## Proteins labelled by p38alpha-APEX versus APEX alone in sorbitol-stressed neonatal rat ventricular myocytes

Cultured neonatal rat ventricular myocytes expressed either the kinase p38alpha (MAPK14) fused to the engineered peroxidase APEX, or APEX alone as a control. Cells were exposed to sorbitol, an osmotic stress that activates p38 signalling. APEX then biotinylated nearby proteins, which were captured on streptavidin beads and identified by label-free mass spectrometry. Proteins enriched over the APEX-alone control are candidates for lying close to activated p38alpha.

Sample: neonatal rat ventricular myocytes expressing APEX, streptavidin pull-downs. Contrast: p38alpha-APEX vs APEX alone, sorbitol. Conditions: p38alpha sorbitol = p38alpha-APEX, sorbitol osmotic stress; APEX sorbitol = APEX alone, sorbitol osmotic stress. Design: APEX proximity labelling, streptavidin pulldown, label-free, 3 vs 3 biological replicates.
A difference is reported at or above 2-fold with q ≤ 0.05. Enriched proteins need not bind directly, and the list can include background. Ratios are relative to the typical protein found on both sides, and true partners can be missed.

Of 1957 proteins compared, 1 was enriched.

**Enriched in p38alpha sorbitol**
gene	protein name	fold change	same direction in	q
Mapk14	Mitogen-activated protein kinase 14	74x	3/3	3e-05

Mapk14, which is p38alpha itself, is strongly enriched over the APEX-alone control (about 74-fold); this reflects the fused bait rather than a partner.